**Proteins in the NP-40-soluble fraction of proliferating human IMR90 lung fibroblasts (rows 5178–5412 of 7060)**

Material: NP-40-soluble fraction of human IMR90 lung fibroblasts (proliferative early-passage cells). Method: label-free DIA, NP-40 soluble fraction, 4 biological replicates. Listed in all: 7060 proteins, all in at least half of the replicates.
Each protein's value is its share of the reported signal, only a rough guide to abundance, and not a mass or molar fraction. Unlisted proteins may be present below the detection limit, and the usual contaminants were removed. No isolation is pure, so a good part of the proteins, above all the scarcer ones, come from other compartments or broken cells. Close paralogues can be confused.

Rank	Gene name	Protein	Share (ppm)	Detected in	Usual location
5178	LRRC17	Leucine-rich repeat-containing protein 17	20	4/4	secreted and extracellular space
5179	RRN3	RNA polymerase I-specific transcription initiation factor RRN3	20	4/4	nucleus and nucleolus
5180	TRIP12	E3 ubiquitin-protein ligase TRIP12	20	4/4	nucleus and nucleoplasm
5181	ACBD6	Acyl-CoA-binding domain-containing protein 6	20	4/4	cytoplasm and nucleus
5182	SDC1	Syndecan-1	20	4/4	membrane and secreted
5183	ZNF830	Zinc finger protein 830	20	4/4	nucleus and chromosome
5184	DNAAF9	Dynein axonemal assembly factor 9	20	2/4	
5185	PRDM8	PR domain zinc finger protein 8	20	4/4	nucleus
5186	FAM8A1	Protein FAM8A1	20	4/4	membrane
5187	AGPAT4	1-acyl-sn-glycerol-3-phosphate acyltransferase delta	20	4/4	endoplasmic reticulum
5188	KBTBD2	Kelch repeat and BTB domain-containing protein 2	20	4/4	
5189	POMGNT1	Protein O-linked-mannose beta-1,2-N-acetylglucosaminyltransferase 1	20	4/4	Golgi
5190	EMILIN1	EMILIN-1	20	4/4	secreted and extracellular space
5191	C9orf78	Splicing factor C9orf78	20	4/4	nucleus and chromosome
5192	PRIM1	DNA primase small subunit	20	4/4	
5193	MYH10	Myosin-10	20	4/4	cell projection and lamellipodium
5194	CYFIP2	Cytoplasmic FMR1-interacting protein 2	20	4/4	cytoplasm and nucleus
5195	SLC12A6	Solute carrier family 12 member 6	20	4/4	cell membrane and basolateral cell membrane
5196	SLC9A7	Sodium/hydrogen exchanger 7	20	4/4	Golgi and recycling endosome membrane
5197	ATP11A	Phospholipid-transporting ATPase IH	20	4/4	cell membrane and early endosome
5198	RNF2	E3 ubiquitin-protein ligase RING2	20	4/4	nucleus and cytoplasm
5199	ZDHHC5	Palmitoyltransferase ZDHHC5	20	4/4	cell membrane and synapse
5200	GALT	Galactose-1-phosphate uridylyltransferase	20	4/4	
5201	AKR1C2	Aldo-keto reductase family 1 member C2	20	4/4	cytoplasm and cytosol
5202	ACAD8	Isobutyryl-CoA dehydrogenase, mitochondrial	20	4/4	mitochondrion
5203	SLC25A51	Mitochondrial nicotinamide adenine dinucleotide transporter SLC25A51	20	2/4	mitochondrion
5204	TSEN34	tRNA-splicing endonuclease subunit Sen34	20	4/4	nucleus and nucleolus
5205	PCF11	Pre-mRNA cleavage complex 2 protein Pcf11	20	4/4	nucleus
5206	DHX30	ATP-dependent RNA helicase DHX30	20	4/4	cytoplasm and mitochondrion
5207	ITGB1BP1	Integrin beta-1-binding protein 1	20	4/4	nucleus and cytoplasm
5208	KYAT1	Kynurenine--oxoglutarate transaminase 1	20	4/4	cytoplasm and cytosol
5209	RAI14	Ankycorbin	20	4/4	cytoplasm and cytoskeleton
5210	CNNM4	Metal transporter CNNM4	20	4/4	cell membrane
5211	CAMKMT	Calmodulin-lysine N-methyltransferase	20	4/4	cytoplasm and nucleus
5212	RSL1D1	Ribosomal L1 domain-containing protein 1	20	4/4	nucleus and nucleolus
5213	INPP5K	Inositol polyphosphate 5-phosphatase K	20	4/4	endoplasmic reticulum and cytoplasm
5214	ANKLE2	Ankyrin repeat and LEM domain-containing protein 2	20	4/4	endoplasmic reticulum
5215	TCOF1	Treacle protein	20	4/4	nucleus and nucleolus
5216	NLE1	Notchless protein homolog 1	20	4/4	nucleus and nucleolus
5217	OSBPL2	Oxysterol-binding protein-related protein 2	20	4/4	cytoplasm and cytosol
5218	SCLY	Selenocysteine lyase	20	4/4	cytoplasm and cytosol
5219	PTPN12	Tyrosine-protein phosphatase non-receptor type 12	20	4/4	cytoplasm and cell junction
5220	MRPS31	Small ribosomal subunit protein mS31	20	4/4	mitochondrion
5221	ADARB1	Double-stranded RNA-specific editase 1	20	4/4	nucleus and nucleolus
5222	FADD	FAS-associated death domain protein	20	4/4	cytoplasm
5223	PLXDC2	Plexin domain-containing protein 2	20	4/4	membrane
5224	STK11	Serine/threonine-protein kinase STK11	20	4/4	nucleus and cytoplasm
5225	ENTPD7	Ectonucleoside triphosphate diphosphohydrolase 7	20	4/4	cytoplasmic vesicle membrane
5226	ARHGEF18	Rho guanine nucleotide exchange factor 18	20	4/4	cytoplasm and cytoskeleton
5227	PDS5B	Sister chromatid cohesion protein PDS5 homolog B	20	4/4	nucleus
5228	RIOX1	Ribosomal oxygenase 1	20	4/4	nucleus and nucleolus
5229	MTMR1	Phosphatidylinositol-3-phosphate phosphatase MTMR1	20	4/4	cell membrane and cytoplasm
5230	TMEM268	Transmembrane protein 268	20	3/4	cell membrane
5231	HLTF	Helicase-like transcription factor	20	4/4	cytoplasm and nucleus
5232	DYNC2I2	Cytoplasmic dynein 2 intermediate chain 2	20	4/4	cytoplasm and cytoskeleton
5233	MET	Hepatocyte growth factor receptor	20	4/4	membrane and secreted
5234	ENTPD4	Ectonucleoside triphosphate diphosphohydrolase 4	20	4/4	cytoplasmic vesicle and autophagosome membrane
5235	PDE4B	3',5'-cyclic-AMP phosphodiesterase 4B	20	4/4	cytoplasm and cell membrane
5236	RELN	Reelin	20	4/4	secreted and extracellular space
5237	MAP2K4	Dual specificity mitogen-activated protein kinase kinase 4	20	4/4	cytoplasm and nucleus
5238	REEP3	Receptor expression-enhancing protein 3	20	4/4	endoplasmic reticulum
5239	ZNF330	Zinc finger protein 330	20	4/4	nucleus and nucleolus
5240	HINT3	Adenosine 5'-monophosphoramidase HINT3	20	4/4	cytoplasm and nucleus
5241	SPATS2L	SPATS2-like protein	20	4/4	cytoplasm and nucleus
5242	MIOS	GATOR2 complex protein MIOS	20	4/4	lysosome
5243	PLTP	Phospholipid transfer protein	20	4/4	secreted and nucleus
5244	SNX7	Sorting nexin-7	20	4/4	early endosome membrane
5245	NAALADL2	Inactive N-acetylated-alpha-linked acidic dipeptidase-like protein 2	20	4/4	membrane
5246	THOC1	THO complex subunit 1	20	4/4	nucleus and nucleoplasm
5247	NAA35	N-alpha-acetyltransferase 35, NatC auxiliary subunit	19	4/4	cytoplasm
5248	NOL7	U3 small nucleolar RNA-associated protein NOL7	19	4/4	nucleus and nucleolus
5249	AGAP3	Arf-GAP with GTPase, ANK repeat and PH domain-containing protein 3	19	4/4	cytoplasm
5250	PLD2	Phospholipase D2	19	4/4	cell membrane
5251	CAMK4	Calcium/calmodulin-dependent protein kinase type IV	19	4/4	cytoplasm and nucleus
5252	NUP188	Nucleoporin NUP188	19	4/4	nucleus and nuclear pore complex
5253	SEL1L3	Protein sel-1 homolog 3	19	3/4	membrane
5254	YARS2	Tyrosine--tRNA ligase, mitochondrial	19	4/4	mitochondrion
5255	PRKAR2B	cAMP-dependent protein kinase type II-beta regulatory subunit	19	4/4	cytoplasm and cell membrane
5256	AKAP9	A-kinase anchor protein 9	19	4/4	Golgi and cytoplasm
5257	PHETA2	Sesquipedalian-2	19	4/4	early endosome and recycling endosome
5258	MOCOS	Molybdenum cofactor sulfurase	19	4/4	
5259	MRPS18B	Small ribosomal subunit protein mS40	19	4/4	mitochondrion
5260	RMDN3	Regulator of microtubule dynamics protein 3	19	4/4	mitochondrion and cytoplasm
5261	TERF2IP	Telomeric repeat-binding factor 2-interacting protein 1	19	4/4	nucleus and cytoplasm
5262	KIF3B	Kinesin-like protein KIF3B	19	4/4	cytoplasm and cytoskeleton
5263	BOD1	Biorientation of chromosomes in cell division protein 1	19	2/4	cytoplasm and cytoskeleton
5264	GTF2E1	General transcription factor IIE subunit 1	19	4/4	nucleus
5265	SCAF1	Splicing factor, arginine/serine-rich 19	19	4/4	nucleus
5266	TNFRSF1A	Tumor necrosis factor receptor superfamily member 1A	19	4/4	cell membrane and Golgi
5267	AGAP1	Arf-GAP with GTPase, ANK repeat and PH domain-containing protein 1	19	4/4	cytoplasm
5268	VPS13C	Intermembrane lipid transfer protein VPS13C	19	4/4	mitochondrion and lipid droplet
5269	PGS1	CDP-diacylglycerol--glycerol-3-phosphate 3-phosphatidyltransferase, mitochondrial	19	4/4	mitochondrion
5270	PLEKHF1	Pleckstrin homology domain-containing family F member 1	19	4/4	nucleus and cytoplasm
5271	FBXW5	F-box/WD repeat-containing protein 5	19	3/4	cytoplasm
5272	CLGN	Calmegin	19	4/4	endoplasmic reticulum
5273	CASP7	Caspase-7	19	4/4	cytoplasm and cytosol
5274	TMEM219	Insulin-like growth factor-binding protein 3 receptor	19	4/4	cell membrane
5275	PPFIA1	Liprin-alpha-1	19	4/4	cytoplasm and cell cortex
5276	EHMT1	Histone-lysine N-methyltransferase EHMT1	19	4/4	nucleus and chromosome
5277	METTL21A	Protein N-lysine methyltransferase METTL21A	19	4/4	cytoplasm
5278	CAMKK1	Calcium/calmodulin-dependent protein kinase kinase 1	19	4/4	cytoplasm and nucleus
5279	EEFSEC	Selenocysteine-specific elongation factor	19	4/4	cytoplasm and nucleus
5280	DPP8	Dipeptidyl peptidase 8	19	4/4	cytoplasm
5281	LRP11	Low-density lipoprotein receptor-related protein 11	19	4/4	membrane
5282	MSANTD2	Myb/SANT DNA binding domain containing 2	19	4/4	
5283	ASCC2	Activating signal cointegrator 1 complex subunit 2	19	4/4	nucleus
5284	DGLUCY	D-glutamate cyclase, mitochondrial	19	4/4	mitochondrion
5285	SIRT5	NAD-dependent protein deacylase sirtuin-5, mitochondrial	19	4/4	mitochondrion and cytoplasm
5286	KIF7	Kinesin-like protein KIF7	19	4/4	cell projection and cilium
5287	TICAM2	TIR domain-containing adapter molecule 2	19	4/4	cytoplasm and Golgi
5288	ACP6	Lysophosphatidic acid phosphatase type 6	19	4/4	mitochondrion
5289	ANKH	Mineralization regulator ANKH	19	4/4	cell membrane
5290	LTBP1	Latent-transforming growth factor beta-binding protein 1	19	4/4	secreted and extracellular space
5291	USP25	Ubiquitin carboxyl-terminal hydrolase 25	19	4/4	cytoplasm and nucleus
5292	HDHD3	Haloacid dehalogenase-like hydrolase domain-containing protein 3	19	4/4	
5293	PIGO	GPI ethanolamine phosphate transferase 3, catalytic subunit	19	4/4	endoplasmic reticulum
5294	STRIP1	Striatin-interacting protein 1	19	4/4	cytoplasm
5295	TP53BP1	TP53-binding protein 1	19	4/4	nucleus and chromosome
5296	SLC25A15	Mitochondrial ornithine transporter 1	19	4/4	mitochondrion
5297	GNPTAB	N-acetylglucosamine-1-phosphotransferase subunits alpha/beta	19	4/4	Golgi
5298	E2F3	Transcription factor E2F3	19	4/4	nucleus
5299	VCAM1	Vascular cell adhesion protein 1	19	4/4	cell membrane and secreted
5300	ITFG2	KICSTOR complex protein ITFG2	19	4/4	lysosome
5301	NPR3	Atrial natriuretic peptide receptor 3	19	4/4	cell membrane
5302	CHST3	Carbohydrate sulfotransferase 3	19	4/4	Golgi
5303	DHRS1	Dehydrogenase/reductase SDR family member 1	19	4/4	endoplasmic reticulum
5304	EHHADH	Peroxisomal bifunctional enzyme	19	4/4	peroxisome
5305	SPECC1	Cytospin-B	19	4/4	nucleus and membrane
5306	CCDC80	Coiled-coil domain-containing protein 80	19	4/4	secreted and extracellular space
5307	GOLGA1	Golgin subfamily A member 1	19	4/4	Golgi and cytoplasmic vesicle
5308	SOCS6	Suppressor of cytokine signaling 6	19	4/4	
5309	JAK1	Tyrosine-protein kinase JAK1	19	4/4	endomembrane system
5310	NAV3	Neuron navigator 3	19	4/4	nucleus
5311	FIG4	Polyphosphoinositide phosphatase	19	4/4	endosome membrane
5312	GTF2H4	General transcription factor IIH subunit 4	19	4/4	nucleus
5313	GBP2	Guanylate-binding protein 2	18	4/4	cytoplasmic vesicle membrane and Golgi
5314	CARNMT1	Carnosine N-methyltransferase	18	4/4	cytoplasm and cytosol
5315	SMDT1	Essential MCU regulator, mitochondrial	18	3/4	mitochondrion
5316	ERCC4	DNA repair endonuclease XPF	18	4/4	nucleus and chromosome
5317	INHBA	Inhibin beta A chain	18	4/4	secreted
5318	CCM2	Cerebral cavernous malformations 2 protein	18	4/4	cytoplasm
5319	UBAC2	Ubiquitin-associated domain-containing protein 2	18	4/4	endoplasmic reticulum
5320	DNAJC25	DnaJ homolog subfamily C member 25	18	4/4	membrane
5321	FAM32A	Protein FAM32A	18	2/4	nucleus
5322	AFTPH	Aftiphilin	18	4/4	cytoplasm and perinuclear region
5323	MTFR1L	Mitochondrial fission regulator	18	4/4	
5324	PIGG	GPI ethanolamine phosphate transferase 2, catalytic subunit	18	4/4	endoplasmic reticulum
5325	YES1	Tyrosine-protein kinase Yes	18	4/4	cell membrane and cytoplasm
5326	C1orf52	UPF0690 protein C1orf52	18	4/4	
5327	RAPGEF1	Rap guanine nucleotide exchange factor 1	18	4/4	early endosome
5328	TMEM267	Transmembrane protein 267	18	4/4	membrane
5329	CROCC	Rootletin	18	4/4	cytoplasm and cytoskeleton
5330	PBX2	Pre-B-cell leukemia transcription factor 2	18	4/4	nucleus
5331	VCPIP1	Deubiquitinating protein VCPIP1	18	4/4	nucleus and cytoplasm
5332	NOP56	Nucleolar protein 56	18	4/4	nucleus and nucleolus
5333	WWC3	Protein WWC3	18	4/4	cytoplasm and cytosol
5334	TRAPPC10	Trafficking protein particle complex subunit 10	18	4/4	Golgi
5335	KIAA0319L	Dyslexia-associated protein KIAA0319-like protein	18	4/4	cytoplasmic granule membrane and Golgi
5336	PRP4K	Serine/threonine-protein kinase PRP4 homolog	18	4/4	nucleus and chromosome
5337	TRAPPC8	Trafficking protein particle complex subunit 8	18	4/4	Golgi
5338	TUG1	Taurine up-regulated 1 protein	18	4/4	nucleus and mitochondrion
5339	HAS2	Hyaluronan synthase 2	18	4/4	cell membrane and endoplasmic reticulum
5340	TUT4	Terminal uridylyltransferase 4	18	4/4	nucleus and cytoplasm
5341	MICU3	Calcium uptake protein 3, mitochondrial	18	4/4	mitochondrion
5342	ERAL1	GTPase Era, mitochondrial	18	4/4	mitochondrion
5343	APAF1	Apoptotic protease-activating factor 1	18	4/4	cytoplasm
5344	TAF5	Transcription initiation factor TFIID subunit 5	18	4/4	nucleus
5345	AEBP2	Zinc finger protein AEBP2	18	4/4	nucleus
5346	HPS6	BLOC-2 complex member HPS6	18	4/4	microsome membrane and cytoplasm
5347	DENND3	DENN domain-containing protein 3	18	4/4	cytoplasm
5348	UBE2F	NEDD8-conjugating enzyme UBE2F	18	4/4	
5349	MCAT	Malonyl-CoA-acyl carrier protein transacylase, mitochondrial	18	4/4	mitochondrion
5350	SGIP1	SH3-containing GRB2-like protein 3-interacting protein 1	18	4/4	membrane and clathrin-coated pit
5351	MEIS1	Meis homeobox 1	18	4/4	
5352	TTK	Dual specificity protein kinase TTK	18	4/4	
5353	SH3BP1	SH3 domain-binding protein 1	18	4/4	cell projection and cell junction
5354	PIK3R4	Phosphoinositide 3-kinase regulatory subunit 4	18	4/4	late endosome and cytoplasmic vesicle
5355	ARHGAP35	Rho GTPase-activating protein 35	18	4/4	cytoplasm and cytoskeleton
5356	STX1B	Syntaxin-1B	18	4/4	membrane and nucleus
5357	SLC9A1	Sodium/hydrogen exchanger 1	18	4/4	cell membrane and basolateral cell membrane
5358	GPNMB	Transmembrane glycoprotein NMB	18	4/4	cell membrane and melanosome membrane
5359	STXBP2	Syntaxin-binding protein 2	18	4/4	
5360	ABAT	4-aminobutyrate aminotransferase, mitochondrial	18	4/4	mitochondrion
5361	NHEJ1	Non-homologous end-joining factor 1	18	4/4	nucleus and chromosome
5362	TANGO6	Transport and Golgi organization protein 6 homolog	18	4/4	membrane
5363	RIN1	Ras and Rab interactor 1	18	4/4	cytoplasm and membrane
5364	ANKIB1	Ankyrin repeat and IBR domain-containing protein 1	18	4/4	
5365	ARID1B	AT-rich interactive domain-containing protein 1B	18	4/4	nucleus
5366	JCAD	Junctional cadherin 5-associated protein	18	4/4	cell junction and adherens junction
5367	MTMR14	Phosphatidylinositol-3,5-bisphosphate 3-phosphatase MTMR14	18	4/4	cytoplasm
5368	DPY19L4	Probable C-mannosyltransferase DPY19L4	18	4/4	membrane
5369	SRCAP	Helicase SRCAP	18	4/4	nucleus
5370	SPATS2	Spermatogenesis-associated serine-rich protein 2	18	4/4	cytoplasm
5371	SPINDOC	Spindlin interactor and repressor of chromatin-binding protein	18	4/4	nucleus and chromosome
5372	COQ7	NADPH-dependent 3-demethoxyubiquinone 3-hydroxylase, mitochondrial	18	4/4	mitochondrion and nucleus
5373	CEP250	Centrosome-associated protein CEP250	18	4/4	cytoplasm and perinuclear region
5374	STK10	Serine/threonine-protein kinase 10	18	4/4	cell membrane
5375	CIT	Citron Rho-interacting kinase	18	4/4	cytoplasm
5376	PTPRM	Receptor-type tyrosine-protein phosphatase mu	18	4/4	cell membrane
5377	RAP2A	Ras-related protein Rap-2a	18	4/4	midbody and cell projection
5378	PHYHD1	Phytanoyl-CoA dioxygenase domain-containing protein 1	18	4/4	
5379	TCF12	Transcription factor 12	18	4/4	nucleus
5380	NEO1	Neogenin	18	4/4	cell membrane
5381	ATG16L1	Autophagy-related protein 16-1	18	4/4	cytoplasm and preautophagosomal structure membrane
5382	CDC42BPA	Serine/threonine-protein kinase MRCK alpha	18	4/4	cytoplasm and cell projection
5383	PHACTR4	Phosphatase and actin regulator 4	18	4/4	cytoplasm and cell projection
5384	FAM120B	Constitutive coactivator of peroxisome proliferator-activated receptor gamma	18	4/4	nucleus
5385	N4BP1	NEDD4-binding protein 1	18	4/4	cytoplasm and cytosol
5386	EPB41	Protein 4.1	18	4/4	cytoplasm and cytoskeleton
5387	PIP4P2	Type 2 phosphatidylinositol 4,5-bisphosphate 4-phosphatase	18	4/4	late endosome membrane and lysosome
5388	RELL1	RELT-like protein 1	18	3/4	cell membrane
5389	CDKN2AIPNL	CDKN2AIP N-terminal-like protein	18	4/4	
5390	TRIM32	E3 ubiquitin-protein ligase TRIM32	18	4/4	cytoplasm and mitochondrion
5391	TDRP	Testis development-related protein	18	4/4	nucleus and cytoplasm
5392	PLPP6	Polyisoprenoid diphosphate/phosphate phosphohydrolase PLPP6	17	4/4	endoplasmic reticulum and nucleus
5393	S100A14	Protein S100-A14	17	4/4	cytoplasm
5394	RPS6KC1	Ribosomal protein S6 kinase delta-1	17	4/4	cytoplasm and membrane
5395	ARHGEF12	Rho guanine nucleotide exchange factor 12	17	4/4	cytoplasm and membrane
5396	TAF6	Transcription initiation factor TFIID subunit 6	17	4/4	nucleus
5397	CUL7	Cullin-7	17	4/4	cytoplasm and cytoskeleton
5398	DPH7	Diphthine methyltransferase	17	4/4	
5399	MALT1	Mucosa-associated lymphoid tissue lymphoma translocation protein 1	17	4/4	cytoplasm and perinuclear region
5400	STXBP4	Syntaxin-binding protein 4	17	4/4	cytoplasm
5401	DHX38	Pre-mRNA-splicing factor ATP-dependent RNA helicase PRP16	17	4/4	nucleus
5402	BLOC1S2	Biogenesis of lysosome-related organelles complex 1 subunit 2	17	4/4	cytoplasm and cytoskeleton
5403	NSMCE2	E3 SUMO-protein ligase NSE2	17	4/4	nucleus and chromosome
5404	MAD2L2	Mitotic spindle assembly checkpoint protein MAD2B	17	3/4	
5405	ABHD5	1-acylglycerol-3-phosphate O-acyltransferase ABHD5	17	4/4	cytoplasm and lipid droplet
5406	SHARPIN	Sharpin	17	4/4	cytoplasm and cytosol
5407	SAP130	Histone deacetylase complex subunit SAP130	17	4/4	nucleus
5408	ARHGAP5	Rho GTPase-activating protein 5	17	4/4	cytoplasm and cell membrane
5409	BDH1	D-beta-hydroxybutyrate dehydrogenase, mitochondrial	17	4/4	mitochondrion
5410	SLC9A8	Sodium/hydrogen exchanger 8	17	4/4	Golgi and endosome
5411	MEA1	Male-enhanced antigen 1	17	2/4	
5412	NELFE	Negative elongation factor E	17	4/4	nucleus and chromosome